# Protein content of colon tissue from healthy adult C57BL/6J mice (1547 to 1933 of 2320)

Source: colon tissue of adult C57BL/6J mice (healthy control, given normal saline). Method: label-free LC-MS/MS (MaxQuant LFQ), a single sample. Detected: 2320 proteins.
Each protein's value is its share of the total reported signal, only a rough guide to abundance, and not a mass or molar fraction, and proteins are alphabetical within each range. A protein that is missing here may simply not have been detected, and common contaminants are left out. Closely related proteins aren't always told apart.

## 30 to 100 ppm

| Gene | Protein name |
| --- | --- |
| Eif4g2 | Eukaryotic translation initiation factor 4 gamma 2 |
| Fblim1 | Filamin-binding LIM protein 1 |
| Gng2 | Guanine nucleotide-binding protein G(I)/G(S)/G(O) subunit gamma-2 |
| Hnrnpul1 | Heterogeneous nuclear ribonucleoprotein U-like protein 1 |
| Ndufv3 | NADH dehydrogenase [ubiquinone] flavoprotein 3, mitochondrial |
| Ostf1 | Osteoclast-stimulating factor 1 |
| Sf3a3 | Splicing factor 3A subunit 3 |
| Sgta | Small glutamine-rich tetratricopeptide repeat-containing protein alpha |
| Ssrp1 | FACT complex subunit SSRP1 |
| Tbca | Tubulin-specific chaperone A |

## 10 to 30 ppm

| Gene | Name |
| --- | --- |
| Aamdc | Mth938 domain-containing protein |
| Abcc3 | ATP-binding cassette sub-family C member 3 |
| Acad11 | Acyl-CoA dehydrogenase family member 11 |
| Acot9 | Acyl-coenzyme A thioesterase 9, mitochondrial |
| Acp6 | Lysophosphatidic acid phosphatase type 6 |
| Acsl1 | Long-chain-fatty-acid--CoA ligase 1 |
| Acsm3 | Acyl-coenzyme A synthetase ACSM3, mitochondrial |
| Actr1b | Beta-centractin |
| Acy1 | Aminoacylase-1 |
| Adam10 | Disintegrin and metalloproteinase domain-containing protein 10 |
| Adrm1 | Proteasomal ubiquitin receptor ADRM1 |
| Afdn | Afadin |
| Akap12 | A-kinase anchor protein 12 |
| Akr1b10 | aldose reductase |
| Akr1e2 | 1,5-anhydro-D-fructose reductase |
| Aldh1l1 | Cytosolic 10-formyltetrahydrofolate dehydrogenase |
| Aldh4a1 | Delta-1-pyrroline-5-carboxylate dehydrogenase, mitochondrial |
| Aldh6a1 | Methylmalonate-semialdehyde/malonate-semialdehyde dehydrogenase [acylating], mitochondrial |
| Aldh7a1 | Alpha-aminoadipic semialdehyde dehydrogenase |
| Alpk3 | Alpha-protein kinase 3 |
| Ankfy1 | Rabankyrin-5 |
| Ano10 | Anoctamin-10 |
| Anpep | Aminopeptidase N |
| Anxa13 | Annexin A13 |
| Apmap | Adipocyte plasma membrane-associated protein |
| Apoe | Apolipoprotein E |
| Apoo | MICOS complex subunit Mic26 |
| Arap1 | Arf-GAP with Rho-GAP domain, ANK repeat and PH domain-containing protein 1 |
| Arfgap2 | ADP-ribosylation factor GTPase-activating protein 2 |
| Arpc1a | Actin-related protein 2/3 complex subunit 1A |
| Arpp19 | cAMP-regulated phosphoprotein 19 |
| Arrb1 | Beta-arrestin-1 |
| Art3 | Ecto-ADP-ribosyltransferase 3 |
| Asph | Aspartyl/asparaginyl beta-hydroxylase |
| Atp13a1 | Endoplasmic reticulum transmembrane helix translocase |
| Atp6v0c | V-type proton ATPase 16 kDa proteolipid subunit c |
| Atp6v1g1 | V-type proton ATPase subunit G 1 |
| Bag1 | BAG family molecular chaperone regulator 1 |
| Bag3 | BAG family molecular chaperone regulator 3 |
| Bak1 | Bcl-2 homologous antagonist/killer |
| Basp1 | Brain acid soluble protein 1 |
| Bcam | Basal cell adhesion molecule |
| Bclaf1 | Bcl-2-associated transcription factor 1 |
| Bphl | Serine hydrolase BPHL |
| Bub3 | Mitotic checkpoint protein BUB3 |
| C4a/C4b | Complement C4-A |
| Ca4 | Carbonic anhydrase 4 |
| Cacna2d1 | Voltage-dependent calcium channel subunit alpha-2/delta-1 |
| Cad | Multifunctional protein CAD |
| Camk2g | Calcium/calmodulin-dependent protein kinase type II subunit gamma |
| Cars1 | Cysteine--tRNA ligase, cytoplasmic |
| Cask | Peripheral plasma membrane protein CASK |
| Cbs | Cystathionine beta-synthase |
| Cbx1 | Chromobox protein homolog 1 |
| Cdc42bpb | Serine/threonine-protein kinase MRCK beta |
| Cdk5 | Cyclin-dependent kinase 5 |
| Ceacam1 | Cell adhesion molecule CEACAM1 |
| Cept1 | Choline/ethanolaminephosphotransferase 1 |
| Ces1 | Liver carboxylesterase 1 |
| Ces1c | Carboxylesterase 1C |
| Cgref1 | Cell growth regulator with EF hand domain protein 1 |
| Chchd2 | Coiled-coil-helix-coiled-coil-helix domain-containing protein 2 |
| Chga | Chromogranin-A |
| Chmp1b2/Chmp1b1 | Charged multivesicular body protein 1B2 |
| Chmp2b | Charged multivesicular body protein 2b |
| Chmp3 | Charged multivesicular body protein 3 |
| Chordc1 | Cysteine and histidine-rich domain-containing protein 1 |
| Chp1 | Calcineurin B homologous protein 1 |
| Cisd2 | CDGSH iron-sulfur domain-containing protein 2 |
| Cluh | Clustered mitochondria protein homolog |
| Cmbl | Carboxymethylenebutenolidase homolog |
| Cnn3 | Calponin-3 |
| Cnp | 2',3'-cyclic-nucleotide 3'-phosphodiesterase |
| Copg2 | Coatomer subunit gamma-2 |
| Cops6 | COP9 signalosome complex subunit 6 |
| Coro2a | Coronin-2A |
| Cox7a1 | Cytochrome c oxidase subunit 7A1, mitochondrial |
| Cpd | Carboxypeptidase D |
| Cpne1 | Copine-1 |
| Cpox | Oxygen-dependent coproporphyrinogen-III oxidase, mitochondrial |
| Cpsf6 | Cleavage and polyadenylation specificity factor subunit 6 |
| Creld2 | Protein disulfide isomerase Creld2 |
| Cryab | Alpha-crystallin B chain |
| Csde1 | Cold shock domain-containing protein E1 |
| Csk | Tyrosine-protein kinase CSK |
| Csnk1a1 | Casein kinase I isoform alpha |
| Csnk2b | Casein kinase II subunit beta |
| Cspg4 | Chondroitin sulfate proteoglycan 4 |
| Ctsh | Pro-cathepsin H |
| Cyb5b | Cytochrome b5 type B |
| Cygb | Cytoglobin |
| Cyp2s1 | Cytochrome P450 2S1 |
| Dcps | m7GpppX diphosphatase |
| Ddah2 | Putative hydrolase DDAH2 |
| Ddi2 | Protein DDI1 homolog 2 |
| Ddx21 | Nucleolar RNA helicase 2 |
| Ddx39a | ATP-dependent RNA helicase DDX39A |
| Ddx46 | Probable ATP-dependent RNA helicase DDX46 |
| Dhrs1 | Dehydrogenase/reductase SDR family member 1 |
| Dhrs4 | Dehydrogenase/reductase SDR family member 4 |
| Dhrs7 | Dehydrogenase/reductase SDR family member 7 |
| Diaph1 | Protein diaphanous homolog 1 |
| Dnajc10 | DnaJ homolog subfamily C member 10 |
| Dnajc11 | DnaJ homolog subfamily C member 11 |
| Dpm3 | Dolichol-phosphate mannosyltransferase subunit 3 |
| Dpy30 | Protein dpy-30 homolog |
| Dtx3l | E3 ubiquitin-protein ligase DTX3L |
| Dync1i2 | Cytoplasmic dynein 1 intermediate chain 2 |
| Dync1li1 | Cytoplasmic dynein 1 light intermediate chain 1 |
| Eci2 | Enoyl-CoA delta isomerase 2 |
| Eef1a2 | Elongation factor 1-alpha 2 |
| Efemp1 | EGF-containing fibulin-like extracellular matrix protein 1 |
| Ehhadh | Peroxisomal bifunctional enzyme |
| Eif2a | Eukaryotic translation initiation factor 2A |
| Eif3g | Eukaryotic translation initiation factor 3 subunit G |
| Eif3j1/Eif3j2 | Eukaryotic translation initiation factor 3 subunit J-A |
| Eif3k | Eukaryotic translation initiation factor 3 subunit K |
| Eif5b | Eukaryotic translation initiation factor 5B |
| Elapor1 | Endosome/lysosome-associated apoptosis and autophagy regulator 1 |
| Elmo3 | Engulfment and cell motility protein 3 |
| Eml4 | Echinoderm microtubule-associated protein-like 4 |
| Endod1 | Endonuclease domain-containing 1 protein |
| Enpp1 | Ectonucleotide pyrophosphatase/phosphodiesterase family member 1 |
| Entpd2 | Ectonucleoside triphosphate diphosphohydrolase 2 |
| Eps8l2 | Epidermal growth factor receptor kinase substrate 8-like protein 2 |
| Ero1a | ERO1-like protein alpha |
| Ewsr1 | RNA-binding protein EWS |
| F11r | Junctional adhesion molecule A |
| F13a1 | Coagulation factor XIII A chain |
| Fahd1 | Oxaloacetate tautomerase FAHD1, mitochondrial |
| Fam114a1 | Protein Noxp20 |
| Fam3b | Protein FAM3B |
| Fcgbpl1 | Mucin-2 |
| Fkbp3 | Peptidyl-prolyl cis-trans isomerase FKBP3 |
| Fkbp5 | Peptidyl-prolyl cis-trans isomerase FKBP5 |
| Flot1 | Flotillin-1 |
| Flot2 | Flotillin-2 |
| Fscn1 | Fascin |
| Fut2/Sec1 | Galactoside alpha-(1,2)-fucosyltransferase 2 |
| G3bp2 | Ras GTPase-activating protein-binding protein 2 |
| Galnt12 | Polypeptide N-acetylgalactosaminyltransferase 12 |
| Galnt3 | Polypeptide N-acetylgalactosaminyltransferase 3 |
| Gap43 | Neuromodulin |
| Gclc | Glutamate--cysteine ligase catalytic subunit |
| Gclm | Glutamate--cysteine ligase regulatory subunit |
| Gcn1 | Stalled ribosome sensor GCN1 |
| Gdpd1 | Lysophospholipase D GDPD1 |
| Gimap4 | GTPase IMAP family member 4 |
| Gipc2 | PDZ domain-containing protein GIPC2 |
| Glrx5 | Glutaredoxin-related protein 5, mitochondrial |
| Gmps | GMP synthase [glutamine-hydrolyzing] |
| Gnai3 | Guanine nucleotide-binding protein G(i) subunit alpha-3 |
| Gnaq | Guanine nucleotide-binding protein G(q) subunit alpha |
| Gnas | Guanine nucleotide-binding protein G(s) subunit alpha isoforms short |
| Gps1 | COP9 signalosome complex subunit 1 |
| Gsta3 | Glutathione S-transferase A3 |
| Gstz1 | Maleylacetoacetate isomerase |
| Hagh | Hydroxyacylglutathione hydrolase, mitochondrial |
| Hcfc1 | Host cell factor 1 |
| Hdhd2 | Haloacid dehalogenase-like hydrolase domain-containing protein 2 |
| Hexb | Beta-hexosaminidase subunit beta |
| Hgs | Hepatocyte growth factor-regulated tyrosine kinase substrate |
| Hibadh | 3-hydroxyisobutyrate dehydrogenase, mitochondrial |
| Hibch | 3-hydroxyisobutyryl-CoA hydrolase, mitochondrial |
| Hm13 | Signal peptide peptidase |
| Hmga1 | High mobility group protein HMG-I/HMG-Y |
| Hnrnph2 | Heterogeneous nuclear ribonucleoprotein H2 |
| Hp | Haptoglobin |
| Hpgd | 15-hydroxyprostaglandin dehydrogenase [NAD(+)] |
| Ifi211/Ifi205a | Interferon-activable protein 211 |
| Ifitm3 | Interferon-induced transmembrane protein 3 |
| Ilf3 | Interleukin enhancer-binding factor 3 |
| Impdh2 | Inosine-5'-monophosphate dehydrogenase 2 |
| Inpp1 | Inositol polyphosphate 1-phosphatase |
| Isoc2a | Isochorismatase domain-containing protein 2A |
| Itga3 | Integrin alpha-3 |
| Itpr3 | Inositol 1,4,5-trisphosphate-gated calcium channel ITPR3 |
| Kif13b | Kinesin-like protein |
| Klc1 | Kinesin light chain 1 |
| Kpna3 | Importin subunit alpha-4 |
| Lactb2 | Endoribonuclease LACTB2 |
| Lamtor3 | Ragulator complex protein LAMTOR3 |
| Ldb3 | LIM domain-binding protein 3 |
| Lrba | Lipopolysaccharide-responsive and beige-like anchor protein |
| Lsm3 | U6 snRNA-associated Sm-like protein LSm3 |
| Lsp1 | Lymphocyte-specific protein 1 |
| Lxn | Latexin |
| Macroh2a2 | Core histone macro-H2A.2 |
| Magt1 | Dolichyl-diphosphooligosaccharide--protein glycosyltransferase subunit MAGT1 |
| Man2a1 | Alpha-mannosidase 2 |
| Map3k20 | Mitogen-activated protein kinase kinase kinase 20 |
| Mapre2 | Microtubule-associated protein RP/EB family member 2 |
| Mat2b | Methionine adenosyltransferase 2 subunit beta |
| Mbnl1/Mbnl2 | Muscleblind-like protein 1 |
| Mcm6 | DNA replication licensing factor MCM6 |
| Mcm7 | DNA replication licensing factor MCM7 |
| Mecp2 | Methyl-CpG-binding protein 2 |
| Mecr | Enoyl-[acyl-carrier-protein] reductase, mitochondrial |
| Mfap5 | Microfibrillar-associated protein 5 |
| Mgat4c | Alpha-1,3-mannosyl-glycoprotein 4-beta-N-acetylglucosaminyltransferase C |
| Mgll | Monoglyceride lipase |
| Micu1 | Calcium uptake protein 1, mitochondrial |
| Micu2 | Calcium uptake protein 2, mitochondrial |
| Mmut | Methylmalonyl-CoA mutase, mitochondrial |
| Mob1a/Mob1b | MOB kinase activator 1A |
| Mpi | Mannose-6-phosphate isomerase |
| Mri1 | Methylthioribose-1-phosphate isomerase |
| mt-Nd6 | NADH-ubiquinone oxidoreductase chain 5 |
| Mtap | S-methyl-5'-thioadenosine phosphorylase |
| Mthfd1l | Monofunctional C1-tetrahydrofolate synthase, mitochondrial |
| Mtnd1 | NADH-ubiquinone oxidoreductase chain 1 |
| Mtx2 | Metaxin-2 |
| Mug1/Mug2 | Murinoglobulin-1 |
| Myh10 | Myosin-10 |
| Myl4 | Myosin light chain 4 |
| Napg | Gamma-soluble NSF attachment protein |
| Naprt | Nicotinate phosphoribosyltransferase |
| Ncald | Neurocalcin-delta |
| Ncln | BOS complex subunit NCLN |
| Ncstn | Nicastrin |
| Ndrg2 | Protein NDRG2 |
| Ndufb11 | NADH dehydrogenase [ubiquinone] 1 beta subcomplex subunit 11, mitochondrial |
| Nedd8 | Ubiquitin-like protein NEDD8 |
| Nherf2 | Na(+)/H(+) exchange regulatory cofactor NHE-RF2 |
| Nipsnap1 | Protein NipSnap homolog 1 |
| Nit1 | Deaminated glutathione amidase |
| Nmi | N-myc-interactor |
| Nmt1 | Glycylpeptide N-tetradecanoyltransferase 1 |
| Nnt | NAD(P) transhydrogenase, mitochondrial |
| Nomo1 | BOS complex subunit NOMO1 |
| Npc2 | NPC intracellular cholesterol transporter 2 |
| Npepl1 | Probable aminopeptidase NPEPL1 |
| Nsun2 | RNA cytosine C(5)-methyltransferase NSUN2 |
| Nt5c3a | Cytosolic 5'-nucleotidase 3A |
| Nucb2 | Nucleobindin-2 |
| Nucks1 | Nuclear ubiquitous casein and cyclin-dependent kinase substrate 1 |
| Nup93 | Nuclear pore complex protein Nup93 |
| Osbp | Oxysterol-binding protein 1 |
| Otc | Ornithine transcarbamylase, mitochondrial |
| Paics | Bifunctional phosphoribosylaminoimidazole carboxylase/phosphoribosylaminoimidazole succinocarboxamide synthetase |
| Parp9 | Protein mono-ADP-ribosyltransferase PARP9 |
| Pcbd1 | Pterin-4-alpha-carbinolamine dehydratase |
| Pcmt1 | Protein-L-isoaspartate(D-aspartate) O-methyltransferase |
| Pcnp | PEST proteolytic signal-containing nuclear protein |
| Pdcd4 | Programmed cell death protein 4 |
| Pde2a | cGMP-dependent 3',5'-cyclic phosphodiesterase |
| Pde5a | cGMP-specific 3',5'-cyclic phosphodiesterase |
| Pdhx | Pyruvate dehydrogenase protein X component, mitochondrial |
| Pdk3 | [Pyruvate dehydrogenase (acetyl-transferring)] kinase isozyme 3, mitochondrial |
| Pea15 | Astrocytic phosphoprotein PEA-15 |
| Pef1 | Peflin |
| Pepd | Xaa-Pro dipeptidase |
| Pfkm | ATP-dependent 6-phosphofructokinase, muscle type |
| Plcd1 | 1-phosphatidylinositol 4,5-bisphosphate phosphodiesterase delta-1 |
| Plrg1 | Pleiotropic regulator 1 |
| Plxnb2 | Plexin-B2 |
| Pon3 | Serum paraoxonase/lactonase 3 |
| Ppil1 | Peptidyl-prolyl cis-trans isomerase-like 1 |
| Ppm1a | Protein phosphatase 1A |
| Ppm1g | Protein phosphatase 1G |
| Ppme1 | Protein phosphatase methylesterase 1 |
| Ppp1ca | Serine/threonine-protein phosphatase PP1-alpha catalytic subunit |
| Ppp5c | Serine/threonine-protein phosphatase 5 |
| Preb | Guanine nucleotide-exchange factor SEC12 |
| Prkaca | cAMP-dependent protein kinase catalytic subunit alpha |
| Prkag1 | 5'-AMP-activated protein kinase subunit gamma-1 |
| Prkcd | Protein kinase C delta type |
| Prps1 | Ribose-phosphate pyrophosphokinase 1 |
| Psip1 | PC4 and SFRS1-interacting protein |
| Psmd9 | 26S proteasome non-ATPase regulatory subunit 9 |
| Psme3 | Proteasome activator complex subunit 3 |
| Ptges2 | Prostaglandin E synthase 2 |
| Ptgfrn | Prostaglandin F2 receptor negative regulator |
| Ptgr2 | Prostaglandin reductase 2 |
| Ptgr3 | Prostaglandin reductase-3 |
| Ptpa | Serine/threonine-protein phosphatase 2A activator |
| Ptpn11 | Tyrosine-protein phosphatase non-receptor type 11 |
| Puf60 | Poly(U)-binding-splicing factor PUF60 |
| Pxn | Paxillin |
| Pycr1 | Pyrroline-5-carboxylate reductase 1, mitochondrial |
| Qsox1 | Sulfhydryl oxidase 1 |
| Rab27b | Ras-related protein Rab-27B |
| Rab35 | Ras-related protein Rab-35 |
| Rab5a | Ras-related protein Rab-5A |
| Rbbp4 | Histone-binding protein RBBP4 |
| Rbm8a | RNA-binding protein 8A |
| Rcn2 | Reticulocalbin-2 |
| Rdh11 | Retinol dehydrogenase 11 |
| Rdx | Radixin |
| Rer1 | Protein RER1 |
| Rhog | Rho-related GTP-binding protein RhoG |
| Rock2 | Rho-associated protein kinase 2 |
| Rpia | Ribose-5-phosphate isomerase |
| Rpl22l1 | Ribosomal protein eL22-like 1 |
| RtcA | RNA 3'-terminal phosphate cyclase |
| Rufy1 | RUN and FYVE domain-containing protein 1 |
| Ruvbl2 | RuvB-like 2 |
| Safb | Scaffold attachment factor B1 |
| Scpep1 | Retinoid-inducible serine carboxypeptidase |
| Sdf2 | Stromal cell-derived factor 2 |
| Sdf4 | 45 kDa calcium-binding protein |
| Sec11a | Signal peptidase complex catalytic subunit SEC11A |
| Sec11c | Signal peptidase complex catalytic subunit SEC11C |
| Sec23ip | SEC23-interacting protein |
| Septin6 | Septin-6 |
| Serhl | Serine hydrolase-like protein |
| Sf3b2 | Splicing factor 3B subunit 2 |
| Sfxn1 | Sideroflexin-1 |
| Sgpl1 | Sphingosine-1-phosphate lyase 1 |
| Sh3glb1 | Endophilin-B1 |
| Slc25a13 | Electrogenic aspartate/glutamate antiporter SLC25A13, mitochondrial |
| Slc35a3 | UDP-N-acetylglucosamine transporter |
| Slc35a4 |  |
| Slc35b1 | Solute carrier family 35 member B1 |
| Slc39a7 | Zinc transporter SLC39A7 |
| Slc3a2 | Amino acid transporter heavy chain SLC3A2 |
| Slc44a1 | Choline transporter-like protein 1 |
| Slc4a7 | Anion exchange protein |
| Slc67a1 | Solute carrier family 22 member 18 |
| Smarca5 | SWI/SNF-related matrix-associated actin-dependent regulator of chromatin subfamily A member 5 |
| Smpdl3a | Cyclic GMP-AMP phosphodiesterase SMPDL3A |
| Smu1 | WD40 repeat-containing protein SMU1 |
| Snrnp70 | U1 small nuclear ribonucleoprotein 70 kDa |
| Sntb2 | Beta-2-syntrophin |
| Snx6 | Sorting nexin-6 |
| Snx9 | Sorting nexin-9 |
| Spcs3 | Signal peptidase complex subunit 3 |
| Spink1 | Serine protease inhibitor Kazal-type 1 |
| Sptlc2 | Serine palmitoyltransferase 2 |
| Src | Proto-oncogene tyrosine-protein kinase Src |
| Srm | Spermidine synthase |
| Srp14 | Signal recognition particle 14 kDa protein |
| St14 | Suppressor of tumorigenicity 14 protein homolog |
| St3gal6 | Type 2 lactosamine alpha-2,3-sialyltransferase |
| Stam2 | Signal transducing adapter molecule 2 |
| Stk24 | Serine/threonine-protein kinase 24 |
| Strap | Serine-threonine kinase receptor-associated protein |
| Stx12 | Syntaxin-12 |
| Stxbp1 | Syntaxin-binding protein 1 |
| Sun1 | SUN domain-containing protein 1 |
| Suox | Sulfite oxidase, mitochondrial |
| Tbcd | Tubulin-specific chaperone D |
| Tcea1 | Transcription elongation factor A protein 1 |
| Tcof1 | Treacle protein |
| Timm8a1 | Mitochondrial import inner membrane translocase subunit Tim8 A |
| Timm8b | Mitochondrial import inner membrane translocase subunit Tim8 B |
| Timm9 | Mitochondrial import inner membrane translocase subunit Tim9 |
| Tinagl1 | Tubulointerstitial nephritis antigen-like |
| Tm9sf1 | Transmembrane 9 superfamily member 1 |
| Tmbim6 | Bax inhibitor 1 |
| Tmed5 | Transmembrane emp24 domain-containing protein 5 |
| Tmem109 | Voltage-gated monoatomic cation channel TMEM109 |
| Tmem214 | Transmembrane protein 214 |
| Top2b | DNA topoisomerase 2-beta |
| Tpmt | Thiopurine S-methyltransferase |
| Tppp | Tubulin polymerization-promoting protein |
| Tradd | Tumor necrosis factor receptor type 1-associated DEATH domain protein |
| Trip10 | Cdc42-interacting protein 4 |
| Trnt1 | CCA tRNA nucleotidyltransferase 1, mitochondrial |
| Tspan13 | Tetraspanin-13 |
| Ttc39a | Tetratricopeptide repeat protein 39A |
| Uba5 | Ubiquitin-like modifier-activating enzyme 5 |
| Ubap2l | Ubiquitin-associated protein 2-like |
| Ube2i | SUMO-conjugating enzyme UBC9 |
| Ube2k | Ubiquitin-conjugating enzyme E2 K |
| Ubqln1 | Ubiquilin-1 |
| Ubr4 | E3 ubiquitin-protein ligase UBR4 |
| Uchl3/Uchl4 | Ubiquitin carboxyl-terminal hydrolase isozyme L3 |
| Ugt1a1 | UDP-glucuronosyltransferase 1A1 |
| Unc45a | Protein unc-45 homolog A |
| Usp4 | Ubiquitin carboxyl-terminal hydrolase 4 |
| Vamp8 | Vesicle-associated membrane protein 8 |
| Vip | VIP peptides |
| Vps25 | Vacuolar protein-sorting-associated protein 25 |
| Wasf2 | Actin-binding protein WASF2 |
| Ybx3 | Y-box-binding protein 3 |
| Yy2/Yy1 | Transcription factor YY2 |